Lipids of control mouse hearts (R403Q-MHC model controls), positive-ion LC-MS

Whole hearts were taken from control mice used alongside the R403Q myosin heavy chain model of hypertrophic cardiomyopathy. The mice were given saline and heparin and killed about ten minutes later, and the hearts were cut out while still beating and frozen within seconds to preserve their energy state. Lipids were extracted with methanol, water and MTBE and profiled by reversed-phase LC-MS in positive-ion mode, which favours choline lipids, glycerides and acylcarnitines.

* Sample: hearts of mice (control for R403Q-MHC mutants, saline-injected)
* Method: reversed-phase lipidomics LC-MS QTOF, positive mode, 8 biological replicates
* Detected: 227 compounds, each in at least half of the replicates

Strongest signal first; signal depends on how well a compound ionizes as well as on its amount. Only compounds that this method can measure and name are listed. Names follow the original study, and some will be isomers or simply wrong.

* PC 38:4
* PC 36:4
* TG 52:3
* PC P-38:6 or PC O-38:7
* TG 54:4
* PC 40:7
* TG 54:5
* TG 52:2
* TG 54:3
* TG 50:2
* TG 52:4
* TG 50:1
* TG 54:2
* TG 52:1
* PS 18:0_22:6
* TG 54:6
* TG 56:7
* TG 50:3
* PE O-18:2_22:6
* TG 58:9
* TG 56:8
* PC 38:6
* TG 48:1
* PC P-38:5 or PC O-38:6
* TG 56:4
* TG 56:5
* PC P-40:6 or PC O-40:7
* TG 18:2_18:2_22:6
* TG 48:2
* PE 40:8
* PE 38:5
* TG 58:8
* TG 56:3
* PC P-40:7 or PC O-40:8
* TG 18:1_18:2_22:5
* TG 52:5
* TG 56:6
* TG 18:2_18:2_18:2
* SM 36:2;O2
* PC 36:5
* TG 16:1_18:2_18:2
* TG 54:1
* CAR 18:1
* TG 18:0_18:1_22:6
* TG 50:4
* TG 16:0_22:6_22:6
* TG 48:0
* TG 58:10
* PC P-40:5 or PC O-40:6
* TG 18:1_18:2_22:4
* TG 62:14
* PC 30:0
* TG 18:2_18:2_18:3
* TG 56:2
* TG 60:11
* TG 18:2_18:2_22:5
* CAR 16:0
* PE 40:5
* DG 36:3
* PC 34:3
* CAR 18:0
* TG 18:1_22:6_22:6
* PC 35:2
* TG 58:4
* TG 62:12
* DG 36:4
* TG 46:1
* TG 50:0
* DG 38:6
* PI 38:4
* TG 60:9
* DG 40:7
* TG 53:3
* TG 60:8
* TG 58:6
* TG 46:0
* CAR 18:2
* TG 58:3
* TG 48:3
* PC P-32:0 or PC O-32:1
* SM 34:0;O2
* DG 18:0_20:4
* DG 34:2
* TG 56:9
* TG 51:2
* PC 41:7
* TG 53:2
* TG 54:7
* PC O-38:8
* TG 18:2_18:2_22:1
* TG 58:2
* PC 42:9
* TG 46:2
* PE 41:6
* PC P-34:1 or PC O-34:2
* Cholesterol
* TG 51:3
* Cer 40:1;O2
* PC 31:0
* DG 18:2_22:6
* PE O-16:1_18:2
* TG 16:0_18:3_18:3
* PE 40:4
* CAR 20:1
* TG 18:2_20:1_22:5
* TG 53:4
* TG 60:3
* PC 32:2
* PE O-18:1_20:5
* TG 18:1_18:2_19:1
* TG 14:1_22:6_26:4
* TG 18:0_18:3_20:3
* TG 55:3
* TG 60:7
* TG 56:1
* DG 36:2
* TG 58:11
* PE 38:3
* TG 49:1
* TG 48:4
* TG 60:4
* TG 16:0_18:2_18:2
* TG 44:2
* PC 37:5
* DG 38:5
* PE 38:6
* TG 57:2
* DG 40:6
* PC 37:2
* DG 34:1
* PC 42:10
* PC 36:0
* TG 52:0
* TG 49:2
* TG 51:1
* TG 62:11
* TG 60:2
* TG 44:1
* PC 35:3
* TG 18:2_18:2_19:1
* TG 59:3
* TG 18:2_20:2_22:6
* TG 46:3
* TG 55:2
* TG 60:6
* TG 50:5
* Cer 42:2;O2
* PC 42:11
* CAR 20:0
* TG 52:6
* TG 55:1
* TG 38:2
* PC 40:9
* SM 18:0;O2/19:2
* PC 37:1
* TG 53:1
* TG 60:5
* TG 58:5
* TG 44:0
* TG 62:10
* SM 36:0;O2
* PE 38:4
* TG 53:5
* PE P-40:4 or PE O-40:5
* SM 33:1;O2
* PC P-36:1 or PC O-36:2
* TG 62:3
* TG 51:4
* LPC 22:6
* TG 58:1
* PC 42:5
* CAR 16:2
* PC 33:0
* TG 49:3
* TG 62:4
* PC 37:3
* PC P-36:5 or PC O-36:6
* CAR 14:1
* LPC 30:0
* DG 36:1
* CAR 22:1
* PC O-34:0
* TG 59:2
* CAR 12:0
* CAR 10:0
* PC 32:3
* SM 41:2;O2
* TG 42:0
* TG 54:0
* PC 38:9
* TG 62:2
* PC 34:4
* TG 57:1
* CE 22:6
* SM 36:3;O2
* TG 42:1
* TG 42:2
* CE 18:2
* TG 46:4
* TG 40:1
* LPC 20:0
* DG 34:3
* TG 60:1
* SM 38:0;O2
* SM 40:0;O2
* CAR 14:2
* TG 64:3
* TG 50:6
* TG 42:3
* LPC 20:4
* TG 64:4
* PC P-42:5 or PC O-42:6
* TG 64:2
* CAR 12:1
* TG 49:0
* TG 56:0
* CE 20:4
* CAR 18:3
* LPC P-16:0 or LPC O-16:1
* TG 62:1
* Hex2Cer 18:1;O2/16:0
* PC 28:0
* PC P-40:3 or PC O-40:4
* LPC O-16:0
* PC P-38:2 or PC O-38:3
* TG 58:0
* LPC P-18:0 or LPC O-18:1

Polyunsaturated phosphatidylcholines such as PC 38:4, PC 36:4 and PC 40:7 lead the list, with a broad series of triacylglycerols close behind, reflecting the heart's stored fat. Long-chain acylcarnitines (CAR 18:1, 16:0, 18:0) are also among the stronger signals, consistent with the heart's heavy reliance on fatty acid oxidation.